== Sus scrofa Eukaryotic translation initiation factor 4 gamma 1 (EIF4G1) [I3LMH4] ==

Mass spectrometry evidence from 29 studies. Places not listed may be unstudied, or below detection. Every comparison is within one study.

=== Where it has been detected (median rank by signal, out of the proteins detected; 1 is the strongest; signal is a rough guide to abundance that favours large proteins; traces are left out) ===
anterior pituitary cells	rank 260 of 6400 (1 study)
endometrium	rank 270 of 5100 (1 study)
pancreatic ductal organoids	rank 380 of 8300 (1 study)
longissimus dorsi muscle	rank 390 of 5100 (1 study)
pancreas	rank 610 of 6500 (2 studies, 450 to 770)
ileum	rank 530 of 3300 (1 study)
duodenum	rank 630 of 3500 (1 study)
granulosa cells	rank 670 of 3700 (2 studies, 410 to 940)
cecum	rank 680 of 3500 (1 study)
left ventricle	rank 820 of 5000 (1 study)
right ventricle	rank 840 of 5000 (1 study)
left atrium	rank 850 of 5200 (1 study)
jejunum (Sus scrofa domesticus with Porcine epidemic diarrhea virus)	rank 430 of 1300 (1 study)
right atrium	rank 890 of 5200 (1 study)
proximal colon	rank 770 of 3500 (1 study)
cerebral cortex	rank 880 of 4600 (1 study)
stomach fundus	rank 670 of 2400 (1 study)
lung	rank 970 of 4600 (1 study)
skeletal muscle	rank 410 of 780 (1 study)
jejunum	rank 870 of 3500 (1 study)
lung lower lobe	rank 850 of 3200 (1 study)
liver	rank 930 of 3700 (2 studies, 750 to 1100)
airway leukocytes	rank 750 of 2400 (1 study)
lung upper lobe	rank 830 of 2900 (1 study)
jejunum	rank 570 of 1300 (1 study)
lung	rank 1000 of 4200 (2 studies, 850 to 1200)
stomach pylorus	rank 890 of 3000 (1 study)
kidney	rank 940 of 3300 (1 study)
distal colon	rank 930 of 3200 (1 study)
oocytes	rank 710 of 1700 (1 study)
heart left ventricle	rank 1100 of 3500 (1 study)
peripheral blood mononuclear cells	rank 1000 of 2800 (1 study)
caudate nucleus	rank 1500 of 5100 (1 study)
vocal fold	rank 980 of 1600 (1 study)
heart	rank 950 of 1400 (1 study)
breast	rank 1200 of 2200 (1 study)
IPEC-J2 cells	rank 1200 of 2000 (1 study)
heart	rank 1400 of 2400 (1 study)
fermented sausage (Sus scrofa with Lactococcus lactis)	rank 1300 of 1900 (1 study)
IPEC-J2 cells (Sus scrofa with Salmonella enterica)	rank 1400 of 2100 (1 study)
artery	rank 1400 of 2100 (1 study)